Drosophila melanogaster Atox1, Antioxidant 1 copper chaperone, isoform B [M9PD88]

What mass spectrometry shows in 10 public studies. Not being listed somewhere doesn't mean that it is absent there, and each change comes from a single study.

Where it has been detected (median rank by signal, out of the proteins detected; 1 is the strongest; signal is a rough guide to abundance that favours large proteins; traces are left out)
head: rank 1200 of 5300 (3 studies, 980 to 2200)
prepupa: rank 1400 of 6900 (1 study)
whole body: rank 1200 of 4900 (2 studies, 1100 to 1300)
larva: rank 1600 of 5100 (2 studies, 1200 to 2100)
midgut: rank 1600 of 2400 (1 study)
testis: rank 2500 of 5700 (1 study)

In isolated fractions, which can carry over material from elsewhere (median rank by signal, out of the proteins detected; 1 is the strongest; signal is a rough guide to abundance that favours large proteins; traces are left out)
L2-4 cells, cytoplasm: rank 430 of 3300 (1 study)
brain, mitochondria: rank 380 of 2000 (1 study)
L2-4 cells, membranes: rank 710 of 3900 (1 study)
L2-4 cells, soluble nuclear extract: rank 810 of 3800 (1 study)
L2-4 cells, chromatin: rank 1000 of 3400 (1 study)